Pseudomonas aeruginosa Probable short-chain dehydrogenase (PA5521) [Q9HT52]

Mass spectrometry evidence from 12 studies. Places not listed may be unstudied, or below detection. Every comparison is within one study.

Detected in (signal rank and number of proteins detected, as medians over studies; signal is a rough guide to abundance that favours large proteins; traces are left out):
• cultured cells; #720 of 2800 (9 studies, middle half 560 to 960)
• cultured cells (Pseudomonas aeruginosa with Pseudomonas phage phiKZ); #930 of 3000 (2 studies, 810 to 1100)
• cultured cells (Pseudomonas aeruginosa with Pseudomonas phage WCHPA-P1); #1000 of 3400 (1 study)
• intracellular in epithelial cells (Pseudomonas aeruginosa with Homo sapiens); #2600 of 4200 (1 study)

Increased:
• hydrogen peroxide (2 h) vs untreated 2 h control — Pseudomonas aeruginosa clinical isolate LESB58 grown in cation-adjusted Mueller-Hinton broth — 1.6× (n=4)

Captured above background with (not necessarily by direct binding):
• heme probe IW02 vs DMSO — probe-labelled, biotin-enriched proteins from Pseudomonas aeruginosa PAO1 cells — 2.2× (n=4)